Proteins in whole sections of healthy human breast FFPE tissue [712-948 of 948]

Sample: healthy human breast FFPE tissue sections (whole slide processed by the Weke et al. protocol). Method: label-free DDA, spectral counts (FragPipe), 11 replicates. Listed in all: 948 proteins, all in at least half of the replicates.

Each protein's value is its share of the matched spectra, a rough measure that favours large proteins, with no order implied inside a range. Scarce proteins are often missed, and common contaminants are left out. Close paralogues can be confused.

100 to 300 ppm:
  A0A1W2PNV4 (Actin-related protein 2/3 complex subunit 1A)
  ACACB
  ACADS
  ADD3
  AK2
  AP2B1
  ATP5MF
  BCAM
  C1QC
  CA2
  CAPZA1
  CAST
  CAV2
  CBX3
  CD55
  CDH1
  CDH13
  COL5A3
  COPA
  COPS3
  COX6B1
  CPN2
  CTNND1
  CYRIB
  DCTN1
  DLST
  DPP3
  EFTUD2
  ELAVL1
  ERLIN2
  ERP44
  FABP5
  FBP1
  FCGRT
  FLNC
  FUBP1
  GLRX
  GNAI1
  GNAQ
  GNG12
  GSTM2
  H2AC6
  HSD17B4
  IDH2
  IGHV1-2
  IGHV3-64D
  IGHV3OR16-12
  IGHV5-10-1
  IGKV1D-13
  IGLV3-19
  ILF3
  INF2
  KANK2
  KIF5B
  LBP
  MAP1S
  MATN2
  ME1
  MYH14
  NACA
  NAP1L1
  NDUFV2
  NIBAN1
  NIT2
  NOP56
  NUDT21
  OTUB1
  PCMT1
  PDCD5
  PDHA1
  PDLIM3
  PDLIM7
  PGRMC2
  PICALM
  PON1
  PPM1F
  PPP1R7
  PPT1
  PRKAR1A
  PRKAR2B
  PSMA4
  PSMB10
  PSMB3
  PSMC2
  PSMC3
  PTGIS
  RAB10
  RAB11B
  RCN3
  RPL17
  RPL19
  RPL22
  RPL28
  RPL7A
  RPS14
  RPS18
  RPS19
  RPS24
  RPS26
  RTCB
  RUVBL1
  S100A8
  SEC23A
  SF1
  SLC25A24
  SLC25A3
  SLC25A6
  SLC27A3
  SNRPGP15
  SPTB
  SRSF1
  SRSF10
  SSR1
  STOML2
  SUCLG2
  SUN2
  SURF4
  TALDO1
  TARDBP
  TMSB10
  TNPO1
  TOLLIP
  U2AF2
  UQCRFS1
  VBP1
  VWA1
  WARS1
  WRNIP1

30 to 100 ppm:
  ABI1
  AHCY
  AK1
  ALDH16A1
  ANK1
  AP1B1
  API5
  ARF4
  ATP2A2
  ATP2B4
  ATP6V1E1
  BDH2
  BTF3
  C1QB
  C8A
  CD59
  CDC37
  CLIC4
  CNN3
  COPS4
  COTL1
  CPSF6
  CTTN
  CYB5A
  DAZAP1
  DBI
  DNM1L
  DNPH1
  ECI1
  EIF3B
  EIF3F
  EMD
  EMILIN2
  EPB41L2
  FAM3C
  FBL
  FKBP2
  GALK1
  GARS1
  GLOD4
  GPD2
  GRB2
  HCFC1
  HK1
  HNRNPH1
  HPRT1
  HUWE1
  IGHV1-3
  IGHV3-72
  IGHV5-51
  IGKV2D-24
  IGKV3-15
  IGLV1-47
  IMMT
  ITGA6
  LAMTOR1
  LANCL1
  LGALS3
  LONP1
  MAPK1
  MAPK3
  MFAP2
  MIF
  NAPA
  NDUFV1
  NIBAN2
  NUCB1
  OLA1
  PADI2
  PAICS
  PARP1
  PEPD
  PML
  PNP
  PSMB1
  PSMD5
  PXN
  PYCARD
  RAP2B
  RARS1
  RHOG
  RNPEP
  RPL26
  RPL36
  S100A16
  S100B
  SCFD1
  SERPINA4
  SERPINA6
  SFRP4
  SNRPE
  SNX5
  SSBP1
  SSR4
  STAB1
  STAT1
  STX7
  TGFB1I1
  THY1
  TMED10
  TOR1AIP1
  TPD52
  TPR
  TWF2
  UBE2N
  UFM1
  UTRN
  WASF2
  YWHAH